== Amino acids and biogenic amines in the blood serum of lean male Wistar rats ==

Serum was taken from lean, healthy male Wistar IGS rats kept on standard chow and measured with a commercial targeted kit for amino acids and biogenic amines. These animals served as controls in a study of diet-induced obesity, gastric bypass surgery and fecal microbiota transplantation.

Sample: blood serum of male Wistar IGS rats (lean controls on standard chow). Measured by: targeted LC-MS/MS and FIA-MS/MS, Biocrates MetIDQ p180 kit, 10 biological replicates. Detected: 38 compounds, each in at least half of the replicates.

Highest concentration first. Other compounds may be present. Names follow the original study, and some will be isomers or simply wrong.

1. Glutamine
2. Alanine
3. Lysine
4. Valine
5. Glycine
6. Serine
7. Glutamic acid
8. Taurine
9. Proline
10. Threonine
11. Leucine
12. Phenylalanine
13. Tyrosine
14. Arginine
15. Tryptophan
16. Ornithine
17. Histidine
18. Isoleucine
19. Citrulline
20. Methionine
21. Asparagine
22. Creatinine
23. Acetylornithine
24. Aspartic acid
25. Spermidine
26. Putrescine
27. Methionine sulfoxide
28. trans-4-Hydroxyproline
29. 2-Aminoadipic acid
30. Kynurenine
31. Histamine
32. SDMA
33. ADMA
34. Nitrotyrosine
35. Dihydroxyphenylalanine
36. Carnosine
37. Dopamine
38. Serotonin

Glutamine, alanine and lysine lead the list, as is typical of mammalian blood, and creatinine is measured at a low level. Catecholamines and serotonin are at trace levels.